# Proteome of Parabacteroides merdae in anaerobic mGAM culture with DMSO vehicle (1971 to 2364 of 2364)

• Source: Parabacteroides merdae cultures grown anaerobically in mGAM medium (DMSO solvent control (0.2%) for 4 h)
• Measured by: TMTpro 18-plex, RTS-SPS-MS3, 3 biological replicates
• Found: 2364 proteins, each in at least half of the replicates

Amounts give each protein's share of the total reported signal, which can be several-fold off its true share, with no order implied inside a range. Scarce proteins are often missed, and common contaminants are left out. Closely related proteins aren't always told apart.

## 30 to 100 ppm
symbol	accession	name
atpE	A7A9H1	ATP synthase subunit c
cdsA	A7AKB5	Phosphatidate cytidylyltransferase
fucP	A7ABZ0	L-fucose:H+ symporter permease
murI	A7ADG4	Glutamate racemase
PARMER_00022	A7A9H3	Uncharacterized protein
PARMER_00095	A7A9P5	DUF2975 domain-containing protein
PARMER_00149	A7A9U9	Bacteroidetes-specific putative membrane protein
PARMER_00155	A7A9V5	TrkA C-terminal domain protein
PARMER_00165	A7A9W4	Sigma-54 interaction domain protein
PARMER_00178	A7A9X8	Phospholipase
PARMER_00182	A7A9Y2	SusD family protein
PARMER_00185	A7A9Y5	RNA polymerase sigma-70 factor
PARMER_00211	A7AA11	Sigma factor regulatory protein, FecR/PupR family
PARMER_00329	A7AAC9	Cytokinin riboside 5'-monophosphate phosphoribohydrolase
PARMER_00331	A7AAD1	DNA alkylation repair enzyme
PARMER_00355	A7AAF4	Sigma-70 region 2
PARMER_00384	A7AAI1	Metallo-beta-lactamase domain protein
PARMER_00394	A7AAJ1	histidine kinase
PARMER_00398	A7AAJ5	SusD family protein
PARMER_00404	A7AAK1	Ser/Thr phosphatase family protein
PARMER_00440	A7AAN7	MFS transporter, SP family
PARMER_00515	A7AAW2	DUF4249 domain-containing protein
PARMER_00542	A7AAY8	Histidine kinase
PARMER_00610	A7AB56	Putative beta-lactamase-inhibitor-like PepSY-like domain-containing protein
PARMER_00694	A7ABD6	Oxidoreductase, short chain dehydrogenase/reductase family protein
PARMER_00790	A7ABN2	Bacterial bifunctional deaminase-reductase C-terminal domain-containing protein
PARMER_00842	A7ABT4	Arylsulfatase
PARMER_00843	A7ABT5	SusD family protein
PARMER_00845	A7ABT7	Sigma factor regulatory protein, FecR/PupR family
PARMER_00868	A7ABW0	Sigma factor regulatory protein, FecR/PupR family
PARMER_00885	A7ABX7	WD40-like protein
PARMER_00946	A7AC38	Tetratricopeptide repeat protein
PARMER_00987	A7AC77	ParB/Sulfiredoxin domain-containing protein
PARMER_01034	A7ACC1	BioF2-like acetyltransferase domain-containing protein
PARMER_01051	A7ACD7	Uncharacterized protein
PARMER_01076	A7ACG2	Uncharacterized protein
PARMER_01172	A7ACQ5	
PARMER_01174	A7ACQ7	Competence protein CoiA-like protein
PARMER_01358	A7AD86	6-bladed beta-propeller
PARMER_01367	A7AD95	ABC transporter, ATP-binding protein
PARMER_01382	A7ADB0	Heme chaperone HemW
PARMER_01484	A7ADK4	Arylsulfatase
PARMER_01502	A7ADM2	Peptidase, M50 family
PARMER_01519	A7ADN6	Endonuclease/exonuclease/phosphatase family protein
PARMER_01562	A7ADS6	Glycosyl hydrolase family 20, catalytic domain protein
PARMER_01578	A7ADU2	RNA polymerase sigma-70 factor
PARMER_01618	A7ADY1	MnmC-like methyltransferase domain-containing protein
PARMER_01644	A7AE07	Putative bacteriocin export ABC transporter, lactococcin 972 group
PARMER_01666	A7AE29	RNA polymerase sigma-70 factor
PARMER_01917	A7AES7	Antioxidant, AhpC/TSA family
PARMER_01926	A7AET6	TIGR02436 family protein
PARMER_01933	A7AEU3	Response regulator receiver domain protein
PARMER_01936	A7AEU6	protein-tyrosine-phosphatase
PARMER_01940	A7AEV0	DUF5723 domain-containing protein
PARMER_01956	A7AEW6	Glycosyltransferase, group 1 family protein
PARMER_01960	A7AEX0	Serine acetyltransferase
PARMER_01963	A7AEX3	Glycosyl transferase
PARMER_01965	A7AEX4	Glycosyltransferase, group 1 family protein
PARMER_01986	A7AEZ6	Transcriptional regulator, IclR family, C-terminal domain protein
PARMER_02046	A7AF56	Putative phage portal protein, SPP1 family
PARMER_02052	A7AF62	ASCH domain-containing protein
PARMER_02099	A7AFA9	Uncharacterized protein
PARMER_02167	A7AFH7	Chorismate binding enzyme
PARMER_02245	A7AFQ5	Putative GAF domain-containing protein A
PARMER_02249	A7AFQ9	Transporter, CPA2 family
PARMER_02369	A7AG26	Putative dolichyl-phosphate-mannose-protein mannosyltransferase
PARMER_02391	A7AG46	Efflux transporter, outer membrane factor lipoprotein, NodT family
PARMER_02398	A7AG53	Uncharacterized protein
PARMER_02402	A7AG57	Alginate lyase domain-containing protein
PARMER_02429	A7AG84	CorA-like protein
PARMER_02568	A7AGM0	Glycyl-radical enzyme activating protein family protein
PARMER_02583	A7AGN5	PepSY domain-containing protein
PARMER_02630	A7AGT2	Glycosyltransferase, group 1 family protein
PARMER_02666	A7AGW7	ABC transporter, ATP-binding protein
PARMER_02670	A7AGX1	Xanthan lyase
PARMER_02697	A7AGZ8	DUF362 domain-containing protein
PARMER_02713	A7AH14	SusD family protein
PARMER_02756	A7AH56	Putative iron-sulfur cluster-binding protein
PARMER_02782	A7AH81	Cell wall-active antibiotics response LiaF-like C-terminal domain-containing protein
PARMER_02818	A7AHB7	Transcriptional regulator, AraC family
PARMER_02836	A7AHD5	DUF5672 domain-containing protein
PARMER_02888	A7AHI7	DUF4199 domain-containing protein
PARMER_02916	A7AHL4	DUF5020 domain-containing protein
PARMER_02957	A7AHQ5	Ribosomal RNA small subunit methyltransferase E
PARMER_02958	A7AHQ6	Acetyltransferase
PARMER_03017	A7AHW4	Transporter, CPA2 family
PARMER_03061	A7AI08	Purine nucleoside phosphorylase
PARMER_03068	A7AI15	RloB-like protein
PARMER_03213	A7AIF7	Glycosyl hydrolase, family 88
PARMER_03229	A7AIH3	DUF3822 family protein
PARMER_03236	A7AII0	Cellulose synthase operon C C-terminal domain-containing protein
PARMER_03307	A7AIP9	3-dehydroquinate synthase
PARMER_03371	A7AIW4	Rpn family recombination-promoting nuclease/putative transposase
PARMER_03380	A7AIX3	Secretion system C-terminal sorting domain-containing protein
PARMER_03386	A7AIX9	Sigma factor regulatory protein, FecR/PupR family
PARMER_03391	A7AIY4	Biotin--[acetyl-CoA-carboxylase] ligase
PARMER_03415	A7AJ08	ATP synthase F0, A subunit
PARMER_03430	A7AJ23	Ser/Thr phosphatase family protein
PARMER_03440	A7AJ33	Acetylxylan esterase
PARMER_03442	A7AJ35	TonB-linked outer membrane protein, SusC/RagA family
PARMER_03467	A7AJ60	Chain length determinant protein
PARMER_03556	A7AJE6	Efflux ABC transporter, permease protein
PARMER_03575	A7AJG3	Peptidase, M23 family
PARMER_03589	A7AJH7	3'-5' exonuclease
PARMER_03605	A7AJJ3	SNF2 family N-terminal domain protein
PARMER_03781	A7AK14	Phosphodiesterase family protein
PARMER_03783	A7AK16	Uncharacterized protein
PARMER_03832	A7AK65	Putative DNA modification/repair radical SAM protein
PARMER_03851	A7AK82	YihY family protein
PARMER_03855	A7AK86	TM2 domain protein
PARMER_03913	A7AKE2	Outer membrane protein beta-barrel domain-containing protein
PARMER_04016	A7AKP3	3-oxo-5-alpha-steroid 4-dehydrogenase
PARMER_04049	A7AKS6	Arylsulfatase
PARMER_04124	A7AL00	Glycosyl hydrolase, family 43
PARMER_04192	A7AL67	Outer membrane protein, OMP85 family
PARMER_04205	A7AL80	6-phosphogluconolactonase
PARMER_04355	A7ALM1	SusD family protein
PARMER_04458	A7ALX5	Transcriptional regulator, AraC family
queE	A7AAG6	7-carboxy-7-deazaguanine synthase
recX	A7ADH4	Regulatory protein RecX
rnpA	A7AH35	Ribonuclease P protein component
tag	A7AJF8	DNA-3-methyladenine glycosylase I
thiD	A7ALP9	Phosphomethylpyrimidine kinase
trpA	A7AAX1	Tryptophan synthase alpha chain

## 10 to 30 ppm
gene name	protein id	protein
cobD	A7AB63	Cobalamin biosynthesis protein CobD
corA	A7AGB6	Magnesium transport protein CorA
dacB	A7AAY6	D-alanyl-D-alanine carboxypeptidase/D-alanyl-D-alanine-endopeptidase
dinB	A7AL65	DNA polymerase IV
dprA	A7A9Q6	DNA protecting protein DprA
folK	A7AJT8	2-amino-4-hydroxy-6-hydroxymethyldihydropteridine diphosphokinase
nadD	A7AHS1	Probable nicotinate-nucleotide adenylyltransferase
nhaC	A7AI86	Na+/H+ antiporter NhaC
PARMER_00042	A7A9J3	Acyltransferase 3 domain-containing protein
PARMER_00057	A7A9K8	Mobilization protein
PARMER_00093	A7A9P3	HTH cro/C1-type domain-containing protein
PARMER_00099	A7A9P9	Phospholipase, patatin family
PARMER_00127	A7A9S7	Transmembrane protein
PARMER_00171	A7A9X1	Arylsulfatase
PARMER_00184	A7A9Y4	Sigma factor regulatory protein, FecR/PupR family
PARMER_00191	A7A9Z1	TonB-linked outer membrane protein, SusC/RagA family
PARMER_00194	A7A9Z4	RNA polymerase sigma-70 factor
PARMER_00195	A7A9Z5	Transcriptional regulator, Fur family
PARMER_00207	A7AA07	Alpha-L-rhamnosidase six-hairpin glycosidase domain-containing protein
PARMER_00220	A7AA20	Sigma factor regulatory protein, FecR/PupR family
PARMER_00275	A7AA74	beta-galactosidase
PARMER_00282	A7AA82	Glycosyl hydrolase family 2, sugar binding domain protein
PARMER_00308	A7AAA8	Polysaccharide biosynthesis protein
PARMER_00361	A7AAG0	RNA polymerase sigma-70 factor
PARMER_00362	A7AAG1	Carboxypeptidase-like regulatory domain-containing protein
PARMER_00365	A7AAG4	Secretin/TonB short N-terminal domain-containing protein
PARMER_00405	A7AAK2	SusD family protein
PARMER_00419	A7AAL6	PAP2 family protein
PARMER_00426	A7AAM3	Acetyltransferase, GNAT family
PARMER_00432	A7AAM9	Lipoprotein
PARMER_00437	A7AAN4	tRNA-dihydrouridine synthase
PARMER_00450	A7AAP7	Putative bacteriocin export ABC transporter, lactococcin 972 group
PARMER_00514	A7AAW1	HdeD family acid-resistance protein
PARMER_00516	A7AAW3	TonB-dependent receptor plug domain protein
PARMER_00529	A7AAX6	TonB-linked outer membrane protein, SusC/RagA family
PARMER_00530	A7AAX7	SusD family protein
PARMER_00531	A7AAX8	TonB-linked outer membrane protein, SusC/RagA family
PARMER_00597	A7AB43	WD40-like protein
PARMER_00608	A7AB54	Trypsin
PARMER_00618	A7AB64	ATPase/histidine kinase/DNA gyrase B/HSP90 domain protein
PARMER_00697	A7ABD9	RNA polymerase sigma-70 factor
PARMER_00699	A7ABE1	Sigma factor regulatory protein, FecR/PupR family
PARMER_00711	A7ABF3	MacB-like periplasmic core domain-containing protein
PARMER_00735	A7ABH7	Nodulation efficiency protein D
PARMER_00763	A7ABK5	Septum formation initiator
PARMER_00828	A7ABS0	TonB-linked outer membrane protein, SusC/RagA family
PARMER_00844	A7ABT6	TonB-linked outer membrane protein, SusC/RagA family
PARMER_00932	A7AC24	LPS export ABC transporter periplasmic protein LptC
PARMER_00959	A7AC49	DUF1232 domain-containing protein
PARMER_00960	A7AC50	5-formyltetrahydrofolate cyclo-ligase
PARMER_00986	A7AC76	Uncharacterized protein
PARMER_00988	A7AC78	Radical SAM domain protein
PARMER_01031	A7ACB8	Glycosyltransferase subfamily 4-like N-terminal domain-containing protein
PARMER_01033	A7ACC0	N-acetylglucosaminylphosphatidylinositol deacetylase
PARMER_01108	A7ACJ2	MG2 domain protein
PARMER_01115	A7ACJ9	Gram-positive signal peptide protein, YSIRK family
PARMER_01135	A7ACL8	SusD family protein
PARMER_01168	A7ACQ1	ATPase, AAA family
PARMER_01203	A7ACT6	protein-tyrosine-phosphatase
PARMER_01242	A7ACX5	Deacetylase sirtuin-type domain-containing protein
PARMER_01269	A7AD02	ATP synthase F0, A subunit
PARMER_01270	A7AD03	Phosphatidylcholine 1-acylhydrolase
PARMER_01310	A7AD43	DUF6383 domain-containing protein
PARMER_01365	A7AD93	Efflux ABC transporter, permease protein
PARMER_01377	A7ADA5	MATE efflux family protein
PARMER_01387	A7ADB5	Uncharacterized protein
PARMER_01432	A7ADF5	histidine kinase
PARMER_01500	A7ADM0	Ser/Thr phosphatase family protein
PARMER_01501	A7ADM1	Ser/Thr phosphatase family protein
PARMER_01528	A7ADP5	Tetratricopeptide repeat protein
PARMER_01546	A7ADR2	DUF2721 domain-containing protein
PARMER_01579	A7ADU3	Glyoxalase family protein
PARMER_01600	A7ADW4	Major fimbrial subunit protein N-terminal domain-containing protein
PARMER_01601	A7ADW5	Uncharacterized protein
PARMER_01627	A7ADZ0	Efflux ABC transporter, permease protein
PARMER_01641	A7AE04	BNR/Asp-box repeat protein
PARMER_01654	A7AE17	Response regulator receiver domain protein
PARMER_01669	A7AE32	6-bladed beta-propeller
PARMER_01678	A7AE41	Uncharacterized protein
PARMER_01679	A7AE42	TolB-like 6-blade propeller-like
PARMER_01739	A7AEA2	Glycoside hydrolase 123 N-terminal domain-containing protein
PARMER_01741	A7AEA4	Alpha-N-acetylglucosaminidase (NAGLU)
PARMER_01743	A7AEA6	Transporter, small conductance mechanosensitive ion channel MscS family protein
PARMER_01779	A7AEE1	Uncharacterized protein
PARMER_01843	A7AEK3	RRM domain-containing protein
PARMER_01850	A7AEL0	Methyltransferase domain protein
PARMER_01874	A7AEN4	Lipoyltransferase and lipoate-protein ligase
PARMER_01929	A7AET9	Phospholipase, patatin family
PARMER_01943	A7AEV3	DNA helicase
PARMER_01968	A7AEX8	Bacterial transferase hexapeptide repeat protein
PARMER_01993	A7AF03	Uncharacterized protein
PARMER_02032	A7AF42	Phage major tail protein, phi13 family
PARMER_02040	A7AF50	Uncharacterized protein
PARMER_02101	A7AFB1	Uncharacterized protein
PARMER_02125	A7AFD5	Outer membrane protein beta-barrel domain-containing protein
PARMER_02142	A7AFF2	Pyridine nucleotide-disulfide oxidoreductase
PARMER_02163	A7AFH4	YkuD domain-containing protein
PARMER_02166	A7AFH6	4-amino-4-deoxychorismate lyase
PARMER_02206	A7AFL6	O-succinylbenzoic acid--CoA ligase
PARMER_02298	A7AFV7	Transcriptional regulator, AraC family
PARMER_02299	A7AFV8	Tat pathway signal sequence domain protein
PARMER_02334	A7AFZ1	Glycerate kinase
PARMER_02354	A7AG11	L-rhamnose mutarotase
PARMER_02363	A7AG20	Citrate transporter
PARMER_02376	A7AG33	ABC-2 type transporter
PARMER_02413	A7AG68	HAD hydrolase, family IA, variant 3
PARMER_02423	A7AG78	Putative DNA helicase
PARMER_02457	A7AGB2	Helicase C-terminal domain protein
PARMER_02606	A7AGQ8	Polymerase nucleotidyl transferase domain-containing protein
PARMER_02623	A7AGS5	Polysaccharide biosynthesis/export protein
PARMER_02635	A7AGT7	Glycosyltransferase, group 2 family protein
PARMER_02646	A7AGU8	Glycosyltransferase, WecB/TagA/CpsF family
PARMER_02650	A7AGV1	Mannose-6-phosphate isomerase
PARMER_02702	A7AH04	YcxB-like protein domain-containing protein
PARMER_02718	A7AH19	Sigma factor regulatory protein, FecR/PupR family
PARMER_02736	A7AH37	Hydrolase, TatD family
PARMER_02740	A7AH40	alpha-L-rhamnosidase
PARMER_02754	A7AH53	Transcriptional regulator, AraC family
PARMER_02783	A7AH82	LytTr DNA-binding domain protein
PARMER_02784	A7AH83	HipA-like kinase domain-containing protein
PARMER_02790	A7AH89	Transporter
PARMER_02792	A7AH91	ThiF family protein
PARMER_02799	A7AH98	SusD family protein
PARMER_02800	A7AH99	TonB-linked outer membrane protein, SusC/RagA family
PARMER_02821	A7AHC0	Exodeoxyribonuclease X-like C-terminal domain-containing protein
PARMER_02833	A7AHD2	Galactofuranosyltransferase
PARMER_02838	A7AHD7	Glycosyltransferase
PARMER_02868	A7AHG7	Transcriptional regulator, AsnC family
PARMER_02897	A7AHJ4	Acetyltransferase, GNAT family
PARMER_02924	A7AHM1	Putative membrane protein
PARMER_02935	A7AHN3	Uncharacterized protein
PARMER_02937	A7AHN5	Outer membrane protein beta-barrel domain-containing protein
PARMER_03004	A7AHV1	THUMP-like domain-containing protein
PARMER_03036	A7AHY3	Transcriptional regulator, MarR family
PARMER_03176	A7AIC1	DUF1573 domain-containing protein
PARMER_03196	A7AIE1	DUF4221 domain-containing protein
PARMER_03207	A7AIF1	Periplasmic protein
PARMER_03222	A7AIG6	Sigma factor regulatory protein, FecR/PupR family
PARMER_03338	A7AIT1	Uncharacterized protein
PARMER_03339	A7AIT2	Sigma-70 region 2
PARMER_03348	A7AIU1	TIGR02436 family protein
PARMER_03350	A7AIU3	YgjP-like metallopeptidase domain-containing protein
PARMER_03367	A7AIW0	Cell division protein FtsL
PARMER_03393	A7AIY6	UPF0102 protein PARMER_03393
PARMER_03404	A7AIZ7	HAD hydrolase, family IB
PARMER_03460	A7AJ53	Glycosyltransferase, group 1 family protein
PARMER_03515	A7AJA6	Sigma factor regulatory protein, FecR/PupR family
PARMER_03523	A7AJB4	DUF2007 domain-containing protein
PARMER_03526	A7AJB7	Transporter, major facilitator family protein
PARMER_03545	A7AJD5	Uracil-DNA glycosylase family protein
PARMER_03558	A7AJE7	Glycosyltransferase, group 2 family protein
PARMER_03595	A7AJI3	Fibronectin type-III domain-containing protein
PARMER_03603	A7AJJ1	OmpA-like domain-containing protein
PARMER_03617	A7AJK4	LytTr DNA-binding domain protein
PARMER_03630	A7AJL7	Uncharacterized protein
PARMER_03677	A7AJR0	Lipoprotein
PARMER_03692	A7AJS5	ATPase domain-containing protein
PARMER_03778	A7AK10	Radical SAM protein, TIGR01212 family
PARMER_03780	A7AK13	Uncharacterized protein
PARMER_03822	A7AK55	Transcriptional regulator, AraC family
PARMER_03905	A7AKD4	Cell cycle protein, FtsW/RodA/SpoVE family
PARMER_03914	A7AKE3	DUF4252 domain-containing protein
PARMER_03928	A7AKF7	Cyclic nucleotide-binding domain protein
PARMER_03929	A7AKF8	Acyltransferase
PARMER_03974	A7AKK3	Xylanase
PARMER_04029	A7AKQ6	Arylsulfatase
PARMER_04060	A7AKT7	Cell division protein ZapA
PARMER_04178	A7AL54	CRISPR-associated endonuclease Cas3-HD
PARMER_04182	A7AL58	TonB-dependent receptor
PARMER_04183	A7AL59	histidine kinase
PARMER_04194	A7AL69	DUF4296 domain-containing protein
PARMER_04201	A7AL76	Yip1 domain-containing protein
PARMER_04224	A7AL98	Sporulation and cell division repeat protein
PARMER_04226	A7ALA0	RNA methyltransferase, TrmH family
PARMER_04294	A7ALG1	Transcriptional regulator, AraC family
PARMER_04300	A7ALG7	Oxidoreductase, aldo/keto reductase family protein
PARMER_04309	A7ALH6	Oxidoreductase, aldo/keto reductase family protein
PARMER_04450	A7ALW6	Cyclic nucleotide-binding domain protein
pflA	A7AIJ8	Pyruvate formate-lyase-activating enzyme
phoU	A7AJR6	Phosphate-specific transport system accessory protein PhoU
proV	A7ABY3	Glycine betaine/L-proline transport ATP binding subunit
sp	sp	
trpC	A7AAW9	indole-3-glycerol-phosphate synthase
trpF	A7AAX0	N-(5'-phosphoribosyl)anthranilate isomerase

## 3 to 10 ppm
gene name	accession	name
dapL	A7AFG3	LL-diaminopimelate aminotransferase
higA	A7AI04	Addiction module antidote protein HigA
mtgA	A7AAN6	Biosynthetic peptidoglycan transglycosylase
PARMER_00082	A7A9N2	Transcriptional regulator, AraC family
PARMER_00141	A7A9U1	WD40-like protein
PARMER_00169	A7A9W9	SusD family protein
PARMER_00200	A7AA00	TonB-linked outer membrane protein, SusC/RagA family
PARMER_00564	A7AB10	Uncharacterized protein
PARMER_00760	A7ABK2	DUF4374 domain-containing protein
PARMER_00761	A7ABK3	TonB-dependent receptor plug domain protein
PARMER_00855	A7ABU7	Putative gliding motility-associated lipoprotein GldD
PARMER_00856	A7ABU8	4'-phosphopantetheinyl transferase domain-containing protein
PARMER_00861	A7ABV3	Plasmid stabilization system protein, RelE/ParE family
PARMER_00867	A7ABV9	RNA polymerase sigma-70 factor
PARMER_00893	A7ABY5	ABC transporter, substrate-binding protein, QAT family
PARMER_00910	A7AC02	Efflux ABC transporter, permease protein
PARMER_00912	A7AC04	ABC transporter, ATP-binding protein
PARMER_00991	A7AC81	MATE efflux family protein
PARMER_00994	A7AC84	Bacterial capsule synthesis protein
PARMER_01029	A7ACB6	Methyltransferase domain-containing protein
PARMER_01055	A7ACE1	Polysaccharide biosynthesis protein
PARMER_01227	A7ACW0	histidine kinase
PARMER_01326	A7AD59	1-acyl-sn-glycerol-3-phosphate acyltransferase
PARMER_01438	A7ADG1	Uncharacterized protein
PARMER_01485	A7ADK5	Arylsulfatase
PARMER_01493	A7ADL3	Sigma factor regulatory protein, FecR/PupR family
PARMER_01599	A7ADW3	Major fimbrial subunit protein N-terminal domain-containing protein
PARMER_01602	A7ADW6	Major fimbrial subunit protein N-terminal domain-containing protein
PARMER_01631	A7ADZ4	DUF4858 domain-containing protein
PARMER_01673	A7AE36	Uncharacterized protein
PARMER_01772	A7AED4	PHP domain protein
PARMER_01882	A7AEP2	Endonuclease
PARMER_01905	A7AER5	Transcriptional regulator, BlaI/MecI/CopY family
PARMER_01913	A7AES3	Carbohydrate kinase FGGY C-terminal domain-containing protein
PARMER_01952	A7AEW2	HAD hydrolase, family IA, variant 1
PARMER_01955	A7AEW5	Bacterial sugar transferase
PARMER_02060	A7AF70	Uncharacterized protein
PARMER_02141	A7AFF1	Class II glutamine amidotransferase
PARMER_02213	A7AFM3	Transcriptional regulator, BlaI/MecI/CopY family
PARMER_02262	A7AFS2	Efflux ABC transporter, permease protein
PARMER_02285	A7AFU5	Putative ferredoxin-type protein NapF
PARMER_02290	A7AFV0	DUF418 domain-containing protein
PARMER_02390	A7AG45	RND transporter, HAE1 family
PARMER_02405	A7AG60	SusD family protein
PARMER_02408	A7AG63	Putative permease
PARMER_02421	A7AG76	isochorismate synthase
PARMER_02445	A7AGA0	Glyoxalase family protein
PARMER_02447	A7AGA2	Acetyltransferase, GNAT family
PARMER_02456	A7AGB1	Anti-bacteriophage protein A/HamA C-terminal domain-containing protein
PARMER_02468	A7AGC3	ABC transporter, ATP-binding protein
PARMER_02627	A7AGS9	Nitroreductase family protein
PARMER_02628	A7AGT0	Polysaccharide pyruvyl transferase
PARMER_02671	A7AGX2	ABC transporter, ATP-binding protein
PARMER_02722	A7AH23	Tetratricopeptide repeat protein
PARMER_02803	A7AHA2	Phosphate transporter
PARMER_02835	A7AHD4	Glycosyltransferase, group 2 family protein
PARMER_02873	A7AHH2	Transcriptional regulator, GntR family
PARMER_03037	A7AHY4	Co-chaperone DjlA N-terminal domain-containing protein
PARMER_03042	A7AHY9	Competence/damage-inducible domain protein CinA
PARMER_03155	A7AIA0	Putative endopeptidase LytE
PARMER_03295	A7AIN9	Oxidoreductase, 2-nitropropane dioxygenase family protein
PARMER_03403	A7AIZ6	Prenyltransferase, UbiA family
PARMER_03495	A7AJ87	ATPase/histidine kinase/DNA gyrase B/HSP90 domain protein
PARMER_03552	A7AJE2	Methylated-DNA--protein-cysteine methyltransferase
PARMER_03596	A7AJI4	Sigma-70 region 2
PARMER_03619	A7AJK6	Outer membrane protein beta-barrel domain-containing protein
PARMER_03818	A7AK52	Uncharacterized protein
PARMER_03836	A7AK69	AsmA-like C-terminal domain-containing protein
PARMER_03936	A7AKG5	Glycosyltransferase, group 1 family protein
PARMER_04011	A7AKN8	Outer membrane efflux protein
PARMER_04014	A7AKP1	Uncharacterized protein
PARMER_04360	A7ALM6	Glycoside hydrolase family 127 protein
PARMER_04366	A7ALN2	Aminotransferase, class I/II
PARMER_04378	A7ALP4	Transcriptional regulator
PARMER_04412	A7ALS8	Hydrogenase, Fe-only
ruvC	A7AJ96	Crossover junction endodeoxyribonuclease RuvC

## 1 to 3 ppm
gene	protein id	protein
PARMER_00255	A7AA55	Efflux ABC transporter, permease protein
PARMER_00315	A7AAB5	Tetratricopeptide repeat protein
PARMER_00703	A7ABE5	FAD dependent oxidoreductase
PARMER_01621	A7ADY4	histidine kinase
PARMER_03043	A7AHZ0	Uncharacterized protein
PARMER_03419	A7AJ12	TonB-linked outer membrane protein, SusC/RagA family
PARMER_03447	A7AJ40	UDP-N-acetylglucosamine 2-epimerase
PARMER_03675	A7AJQ8	Radical SAM core domain-containing protein
PARMER_03838	A7AK71	Pentapeptide repeat protein
PARMER_04357	A7ALM3	Sigma factor regulatory protein, FecR/PupR family